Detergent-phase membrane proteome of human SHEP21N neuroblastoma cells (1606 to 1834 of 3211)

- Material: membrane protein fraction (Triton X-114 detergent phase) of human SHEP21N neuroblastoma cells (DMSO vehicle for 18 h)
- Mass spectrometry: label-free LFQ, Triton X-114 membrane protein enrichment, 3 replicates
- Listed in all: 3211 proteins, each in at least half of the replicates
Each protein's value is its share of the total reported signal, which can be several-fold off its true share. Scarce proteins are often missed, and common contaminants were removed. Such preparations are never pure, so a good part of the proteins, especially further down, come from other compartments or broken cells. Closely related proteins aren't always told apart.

1606. NXT2 (NTF2-related export protein 2) — 52 ppm
1607. UQCRFS1/UQCRFS1P1 (Cytochrome b-c1 complex subunit Rieske, mitochondrial) — 52 ppm
1608. MT-CO3 (Cytochrome c oxidase subunit 3) — 52 ppm
1609. SLC35A2 (UDP-galactose translocator) — 52 ppm
1610. MT-ND2 (NADH-ubiquinone oxidoreductase chain 2) — 52 ppm
1611. CDK5 (Cyclin-dependent kinase 5) — 52 ppm
1612. USP33 (Ubiquitin carboxyl-terminal hydrolase 33) — 51 ppm
1613. KTN1 (Kinectin) — 51 ppm
1614. UBE2G2 (Ubiquitin-conjugating enzyme E2 G2) — 51 ppm
1615. CHCHD6 (MICOS complex subunit MIC25) — 51 ppm
1616. GPSM1 (G-protein-signaling modulator 1) — 51 ppm
1617. CCNB1 (G2/mitotic-specific cyclin-B1) — 51 ppm
1618. THEM6 (Protein THEM6) — 51 ppm
1619. BUB3 (Mitotic checkpoint protein BUB3) — 51 ppm
1620. ATP8B1 (Phospholipid-transporting ATPase IC) — 51 ppm
1621. ATP5F1D (ATP synthase F(1) complex subunit delta, mitochondrial) — 51 ppm
1622. EDRF1 (Erythroid differentiation-related factor 1) — 50 ppm
1623. GET4 (Golgi to ER traffic protein 4 homolog) — 50 ppm
1624. PSMC6 (26S proteasome regulatory subunit 10B) — 50 ppm
1625. GLT8D1 (Glycosyltransferase 8 domain-containing protein 1) — 50 ppm
1626. COX18 (Cytochrome c oxidase assembly protein COX18, mitochondrial) — 50 ppm
1627. EDC4 (Enhancer of mRNA-decapping protein 4) — 50 ppm
1628. VAC14 (Protein VAC14 homolog) — 50 ppm
1629. NOCT (Nocturnin) — 50 ppm
1630. RPS6KA1 (Ribosomal protein S6 kinase alpha-1) — 50 ppm
1631. RBM14 (RNA-binding protein 14) — 50 ppm
1632. ITPRIP (Inositol 1,4,5-trisphosphate receptor-interacting protein) — 50 ppm
1633. TMEM223 (Transmembrane protein 223) — 50 ppm
1634. BAD (Bcl2-associated agonist of cell death) — 50 ppm
1635. CEPT1 (Choline/ethanolaminephosphotransferase 1) — 50 ppm
1636. METTL15 (12S rRNA N(4)-cytidine methyltransferase METTL15) — 50 ppm
1637. DHX30 (ATP-dependent RNA helicase DHX30) — 50 ppm
1638. KPNA1 (Importin subunit alpha-5) — 49 ppm
1639. ABCF1 (ATP-binding cassette sub-family F member 1) — 49 ppm
1640. PSMD5 (26S proteasome non-ATPase regulatory subunit 5) — 49 ppm
1641. CLDND1 (Claudin domain-containing protein 1) — 49 ppm
1642. HGH1 (Protein HGH1 homolog) — 49 ppm
1643. FARSB (Phenylalanine--tRNA ligase beta subunit) — 49 ppm
1644. SLC39A1 (Zinc transporter ZIP1) — 49 ppm
1645. ANKRD52 (Serine/threonine-protein phosphatase 6 regulatory ankyrin repeat subunit C) — 49 ppm
1646. UBE2J2 (Ubiquitin-conjugating enzyme E2 J2) — 49 ppm
1647. NUP98 (Nuclear pore complex protein Nup98-Nup96) — 49 ppm
1648. FITM2 (Acyl-coenzyme A diphosphatase FITM2) — 49 ppm
1649. SCO2 (Protein SCO2 homolog, mitochondrial) — 49 ppm
1650. PCYOX1L (Prenylcysteine oxidase 1-like) — 49 ppm
1651. PALM (Paralemmin-1) — 49 ppm
1652. SV2A (Synaptic vesicle glycoprotein 2A) — 48 ppm
1653. TMEM147 (BOS complex subunit TMEM147) — 48 ppm
1654. LDAH (Lipid droplet-associated hydrolase) — 48 ppm
1655. RSAD1 (Radical S-adenosyl methionine domain-containing protein 1, mitochondrial) — 48 ppm
1656. VAMP4 (Vesicle-associated membrane protein 4) — 48 ppm
1657. TRRAP (Transformation/transcription domain-associated protein) — 48 ppm
1658. ERAP1 (Endoplasmic reticulum aminopeptidase 1) — 48 ppm
1659. CYSTM1 (Cysteine-rich and transmembrane domain-containing protein 1) — 48 ppm
1660. RAB11A (Ras-related protein Rab-11A) — 48 ppm, detected in 2 of 3
1661. PAFAH2 (Platelet-activating factor acetylhydrolase 2, cytoplasmic) — 48 ppm
1662. CDCA3 (Cell division cycle-associated protein 3) — 48 ppm
1663. MEAK7 (MTOR-associated protein MEAK7) — 47 ppm
1664. ATL1 (Atlastin-1) — 47 ppm
1665. SDHC (Succinate dehydrogenase cytochrome b560 subunit, mitochondrial) — 47 ppm
1666. WDFY3 (WD repeat and FYVE domain-containing protein 3) — 47 ppm
1667. ALG10/ALG10B (Dol-P-Glc:Glc(2)Man(9)GlcNAc(2)-PP-Dol alpha-1,2-glucosyltransferase) — 47 ppm
1668. POLR2H (DNA-directed RNA polymerases I, II, and III subunit RPABC3) — 47 ppm
1669. PARP1 (Poly [ADP-ribose] polymerase 1) — 47 ppm
1670. NDUFA5 (NADH dehydrogenase [ubiquinone] 1 alpha subcomplex subunit 5) — 47 ppm
1671. PIEZO1 (Piezo-type mechanosensitive ion channel component 1) — 47 ppm
1672. GAK (Cyclin-G-associated kinase) — 47 ppm
1673. GOLPH3L (Golgi phosphoprotein 3-like) — 47 ppm
1674. HTT (Huntingtin) — 47 ppm
1675. RHBDD1 (Rhomboid-related protein 4) — 47 ppm
1676. FHOD1 (FH1/FH2 domain-containing protein 1) — 47 ppm
1677. RAB33B (Ras-related protein Rab-33B) — 47 ppm
1678. DOLPP1 (Dolichyldiphosphatase 1) — 47 ppm
1679. CD109 (CD109 antigen) — 47 ppm
1680. GPATCH4 (G patch domain-containing protein 4) — 46 ppm
1681. TMEM201 (Transmembrane protein 201) — 46 ppm
1682. COQ3 (Ubiquinone biosynthesis O-methyltransferase, mitochondrial) — 46 ppm
1683. UBE2Q1 (Ubiquitin-conjugating enzyme E2 Q1) — 46 ppm
1684. EEF1D (Elongation factor 1-delta) — 46 ppm
1685. ROR2 (Tyrosine-protein kinase transmembrane receptor ROR2) — 46 ppm
1686. YWHAZ (14-3-3 protein zeta/delta) — 46 ppm
1687. PDCD10 (Programmed cell death protein 10) — 46 ppm
1688. EPHB4 (Ephrin type-B receptor 4) — 46 ppm
1689. SLC25A25 (Mitochondrial adenyl nucleotide antiporter SLC25A25) — 46 ppm
1690. XRCC5 (X-ray repair cross-complementing protein 5) — 46 ppm
1691. ARMH3 (Armadillo-like helical domain-containing protein 3) — 46 ppm
1692. SEC31A (Protein transport protein Sec31A) — 46 ppm
1693. PSMD3 (26S proteasome non-ATPase regulatory subunit 3) — 46 ppm
1694. MFN1 (Mitofusin-1) — 46 ppm
1695. SDF4 (45 kDa calcium-binding protein) — 46 ppm
1696. GLA (Alpha-galactosidase A) — 46 ppm
1697. MRPS27 (Small ribosomal subunit protein mS27) — 45 ppm
1698. MT-ND4 (NADH-ubiquinone oxidoreductase chain 4) — 45 ppm
1699. PTGES (Prostaglandin E synthase) — 45 ppm
1700. PAK2 (Serine/threonine-protein kinase PAK 2) — 45 ppm
1701. SCD5 (Stearoyl-CoA desaturase 5) — 45 ppm
1702. RPS15 (Small ribosomal subunit protein uS19) — 45 ppm
1703. DAB2 (Disabled homolog 2) — 45 ppm
1704. SDHB (Succinate dehydrogenase [ubiquinone] iron-sulfur subunit, mitochondrial) — 45 ppm
1705. PPP1CC (Serine/threonine-protein phosphatase PP1-gamma catalytic subunit) — 45 ppm
1706. NCBP2AS2 (Protein NCBP2AS2) — 45 ppm
1707. SELENOK (Selenoprotein K) — 45 ppm
1708. GTF3C3 (General transcription factor 3C polypeptide 3) — 45 ppm
1709. NR2F2 (COUP transcription factor 2) — 45 ppm
1710. COPE (Coatomer subunit epsilon) — 45 ppm
1711. NAP1L4 (Nucleosome assembly protein 1-like 4) — 45 ppm
1712. LRP8 (Low-density lipoprotein receptor-related protein 8) — 45 ppm
1713. DHDDS (Dehydrodolichyl diphosphate synthase complex subunit DHDDS) — 44 ppm
1714. NUP43 (Nucleoporin Nup43) — 44 ppm
1715. USE1 (Vesicle transport protein USE1) — 44 ppm
1716. FAM241B (Protein FAM241B) — 44 ppm, detected in 2 of 3
1717. SCO1 (Protein SCO1 homolog, mitochondrial) — 44 ppm
1718. SGTA (Small glutamine-rich tetratricopeptide repeat-containing protein alpha) — 44 ppm
1719. ARPC3 (Actin-related protein 2/3 complex subunit 3) — 44 ppm
1720. SNX4 (Sorting nexin-4) — 44 ppm
1721. ADAM15 (Disintegrin and metalloproteinase domain-containing protein 15) — 44 ppm
1722. TIMM21 (Mitochondrial import inner membrane translocase subunit Tim21) — 44 ppm
1723. DPH6 (Diphthine--ammonia ligase) — 44 ppm
1724. MRPS6 (Small ribosomal subunit protein bS6m) — 44 ppm
1725. PMM2 (Phosphomannomutase 2) — 44 ppm
1726. ANAPC1 (Anaphase-promoting complex subunit 1) — 44 ppm
1727. SLC27A4 (Long-chain fatty acid transport protein 4) — 44 ppm
1728. PDIA6 (Protein disulfide-isomerase A6) — 43 ppm
1729. MCL1 (Induced myeloid leukemia cell differentiation protein Mcl-1) — 43 ppm
1730. NEK6 (Serine/threonine-protein kinase Nek6) — 43 ppm
1731. SHCBP1 (SHC SH2 domain-binding protein 1) — 43 ppm
1732. SKIC2 (Superkiller complex protein 2) — 43 ppm
1733. DDX19B/DDX19A (ATP-dependent RNA helicase DDX19B) — 43 ppm
1734. DRAP1 (Dr1-associated corepressor) — 43 ppm
1735. CHST14 (Carbohydrate sulfotransferase 14) — 43 ppm
1736. ORC3 (Origin recognition complex subunit 3) — 43 ppm
1737. SLC19A2 (Thiamine transporter 1) — 43 ppm
1738. CTAG2 (Cancer/testis antigen 2) — 43 ppm
1739. BUD23 (18S rRNA (guanine-N(7))-methyltransferase) — 43 ppm
1740. PI4K2B (Phosphatidylinositol 4-kinase type 2-beta) — 42 ppm
1741. PSMG3 (Proteasome assembly chaperone 3) — 42 ppm
1742. FNDC3A (Fibronectin type-III domain-containing protein 3A) — 42 ppm
1743. INTS8 (Integrator complex subunit 8) — 42 ppm
1744. DCBLD2 (Discoidin, CUB and LCCL domain-containing protein 2) — 42 ppm
1745. RETREG2 (Reticulophagy regulator 2) — 42 ppm
1746. TXN (Thioredoxin) — 42 ppm
1747. IMPDH2 (Inosine-5'-monophosphate dehydrogenase 2) — 42 ppm
1748. ABHD6 (Monoacylglycerol lipase ABHD6) — 42 ppm
1749. HSPA9 (Stress-70 protein, mitochondrial) — 42 ppm
1750. ILF3 (Interleukin enhancer-binding factor 3) — 42 ppm
1751. ASPHD1 (Aspartate beta-hydroxylase domain-containing protein 1) — 42 ppm
1752. NNMT (Nicotinamide N-methyltransferase) — 42 ppm
1753. SFT2D3 (Vesicle transport protein SFT2C) — 42 ppm
1754. RPL36AL/RPL36A (Ribosomal protein eL42-like) — 42 ppm
1755. HERPUD2 (Homocysteine-responsive endoplasmic reticulum-resident ubiquitin-like domain member 2 protein) — 42 ppm
1756. UBA6 (Ubiquitin-like modifier-activating enzyme 6) — 42 ppm
1757. PUM2 (Pumilio homolog 2) — 41 ppm
1758. RNPEP (Aminopeptidase B) — 41 ppm
1759. GLRX3 (Glutaredoxin-3) — 41 ppm, detected in 2 of 3
1760. SLMAP (Sarcolemmal membrane-associated protein) — 41 ppm
1761. PSMA1 (Proteasome subunit alpha type-1) — 41 ppm
1762. HNRNPA0 (Heterogeneous nuclear ribonucleoprotein A0) — 41 ppm
1763. TMEM68 (DGAT1/2-independent enzyme synthesizing storage lipids) — 41 ppm
1764. YES1 (Tyrosine-protein kinase Yes) — 41 ppm
1765. NFS1 (Cysteine desulfurase) — 41 ppm
1766. TMEM63A (Mechanosensitive cation channel TMEM63A) — 41 ppm
1767. FUNDC1 (FUN14 domain-containing protein 1) — 41 ppm
1768. MATR3 (Matrin-3) — 41 ppm
1769. PRKAR2B (cAMP-dependent protein kinase type II-beta regulatory subunit) — 40 ppm
1770. MUL1 (Mitochondrial ubiquitin ligase activator of NFKB 1) — 40 ppm
1771. MYH10 (Myosin-10) — 40 ppm
1772. SDC1 (Syndecan-1) — 40 ppm
1773. SLC25A40 (Mitochondrial glutathione transporter SLC25A40) — 40 ppm
1774. ATG2A (Autophagy-related protein 2 homolog A) — 40 ppm
1775. MTARC2 (Mitochondrial amidoxime reducing component 2) — 40 ppm
1776. CYBRD1 (Plasma membrane ascorbate-dependent reductase CYBRD1) — 40 ppm
1777. P3H1 (Prolyl 3-hydroxylase 1) — 40 ppm
1778. MAGEA6 (Melanoma-associated antigen 6) — 40 ppm
1779. CDIPT (CDP-diacylglycerol--inositol 3-phosphatidyltransferase) — 40 ppm
1780. TFAM (Transcription factor A, mitochondrial) — 40 ppm
1781. AKAP10 (A-kinase anchor protein 10, mitochondrial) — 40 ppm
1782. HADHB (Trifunctional enzyme subunit beta, mitochondrial) — 40 ppm
1783. FUCA2 (Plasma alpha-L-fucosidase) — 40 ppm
1784. UBE3B (Ubiquitin-protein ligase E3B) — 39 ppm
1785. AHCTF1 (Protein ELYS) — 39 ppm
1786. GPI (Glucose-6-phosphate isomerase) — 39 ppm
1787. RAB2B (Ras-related protein Rab-2B) — 39 ppm
1788. AGPAT2 (1-acyl-sn-glycerol-3-phosphate acyltransferase beta) — 39 ppm
1789. CYB5A (Cytochrome b5) — 39 ppm
1790. PSMC3 (26S proteasome regulatory subunit 6A) — 39 ppm
1791. TSPAN6 (Tetraspanin-6) — 39 ppm
1792. TRAPPC5 (Trafficking protein particle complex subunit 5) — 39 ppm
1793. STX16 (Syntaxin-16) — 39 ppm
1794. GOLPH3 (Golgi phosphoprotein 3) — 39 ppm
1795. INPP5A (Inositol polyphosphate-5-phosphatase A) — 39 ppm
1796. NDUFB1 (NADH dehydrogenase [ubiquinone] 1 beta subcomplex subunit 1) — 39 ppm
1797. HYCC1 (Hyccin) — 39 ppm
1798. HSPA13 (Heat shock 70 kDa protein 13) — 39 ppm
1799. ERBIN (Erbin) — 39 ppm
1800. POLD2 (DNA polymerase delta subunit 2) — 39 ppm
1801. RAB6B (Ras-related protein Rab-6B) — 38 ppm
1802. PYCR1 (Pyrroline-5-carboxylate reductase 1, mitochondrial) — 38 ppm
1803. PLOD1 (Procollagen-lysine,2-oxoglutarate 5-dioxygenase 1) — 38 ppm
1804. GATB (Glutamyl-tRNA(Gln) amidotransferase subunit B, mitochondrial) — 38 ppm
1805. FAM114A2 (Protein FAM114A2) — 38 ppm
1806. RPS6KA4 (Ribosomal protein S6 kinase alpha-4) — 38 ppm
1807. CWC22 (Pre-mRNA-splicing factor CWC22 homolog) — 38 ppm
1808. SMPD2 (Sphingomyelin phosphodiesterase 2) — 38 ppm
1809. NACA (Nascent polypeptide-associated complex subunit alpha) — 38 ppm
1810. INTS5 (Integrator complex subunit 5) — 38 ppm
1811. C6orf89 (Bombesin receptor-activated protein C6orf89) — 38 ppm
1812. FANCA (Fanconi anemia group A protein) — 38 ppm
1813. TMEM259 (Membralin) — 38 ppm
1814. PPP4R3B (Serine/threonine-protein phosphatase 4 regulatory subunit 3B) — 38 ppm
1815. VPS51 (Vacuolar protein sorting-associated protein 51 homolog) — 38 ppm
1816. SUN2 (SUN domain-containing protein 2) — 38 ppm
1817. STX17 (Syntaxin-17) — 38 ppm
1818. RPA2 (Replication protein A 32 kDa subunit) — 37 ppm
1819. ARL15 (ADP-ribosylation factor-like protein 15) — 37 ppm
1820. SKIC3 (Superkiller complex protein 3) — 37 ppm
1821. IRF2BP1 (Interferon regulatory factor 2-binding protein 1) — 37 ppm
1822. SNAP47 (Synaptosomal-associated protein 47) — 37 ppm
1823. CYBC1 (Cytochrome b-245 chaperone 1) — 37 ppm
1824. MTHFD1L (Monofunctional C1-tetrahydrofolate synthase, mitochondrial) — 37 ppm
1825. CD9 (CD9 antigen) — 37 ppm
1826. LRRFIP1 (Leucine-rich repeat flightless-interacting protein 1) — 37 ppm
1827. ARPC5L (Actin-related protein 2/3 complex subunit 5-like protein) — 37 ppm
1828. POLE3 (DNA polymerase epsilon subunit 3) — 37 ppm
1829. SPC24 (Kinetochore protein Spc24) — 37 ppm
1830. NDRG3 (Protein NDRG3) — 37 ppm
1831. RNF5 (E3 ubiquitin-protein ligase RNF5) — 37 ppm
1832. KPNA4 (Importin subunit alpha-3) — 37 ppm
1833. BCCIP (BRCA2 and CDKN1A-interacting protein) — 37 ppm
1834. COPS2 (COP9 signalosome complex subunit 2) — 37 ppm